## Cell-surface proteome of sacsin knockout versus wild-type human SH-SY5Y cells

Sacsin, encoded by SACS, is a very large protein with chaperone-like domains. Its loss causes autosomal recessive spastic ataxia of Charlevoix-Saguenay (ARSACS), in which cerebellar Purkinje neurons gradually die. Glycoproteins on the surface of sacsin knockout and wild-type SH-SY5Y neuroblastoma cells were labelled with biocytin hydrazide, captured on neutravidin and compared by label-free mass spectrometry.

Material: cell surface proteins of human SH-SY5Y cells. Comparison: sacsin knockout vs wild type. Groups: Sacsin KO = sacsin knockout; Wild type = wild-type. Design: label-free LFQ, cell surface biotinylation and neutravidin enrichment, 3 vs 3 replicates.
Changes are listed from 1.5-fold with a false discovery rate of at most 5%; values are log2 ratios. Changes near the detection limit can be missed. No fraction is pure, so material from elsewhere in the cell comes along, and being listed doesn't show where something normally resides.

Of 2147 proteins compared, 6 were higher and 2 lower in “Sacsin KO” than in “Wild type”.

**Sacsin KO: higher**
NFASC (Neurofascin) [O94856]: +5.3, 3/3 agree; MAOA (Amine oxidase [flavin-containing] A) [P21397]: +2.4, 3/3 agree; GALNT6 (Polypeptide N-acetylgalactosaminyltransferase 6) [Q8NCL4]: +2.4, 3/3 agree; GNG2 (Guanine nucleotide-binding protein G(I)/G(S)/G(O) subunit gamma-2) [P59768]: +1.9, 3/3 agree; GNG8 (Guanine nucleotide-binding protein G(I)/G(S)/G(O) subunit gamma-8) [Q9UK08]: +1.5, 3/3 agree; H1-10 (Histone H1.10) [Q92522]: +1.2, 3/3 agree.

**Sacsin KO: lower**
NRCAM (Neuronal cell adhesion molecule) [Q92823]: -1.5, 3/3 agree; PRKCA (Protein kinase C alpha type) [P17252]: -1.2, 3/3 agree.

Two neural cell adhesion molecules of the L1 family move in opposite directions: neurofascin rises sharply and NRCAM falls. The very large rise in neurofascin probably reflects a protein near the detection limit in wild-type cells, so the true fold is uncertain. The knockout is a single engineered line, so some differences could reflect clonal variation rather than sacsin loss.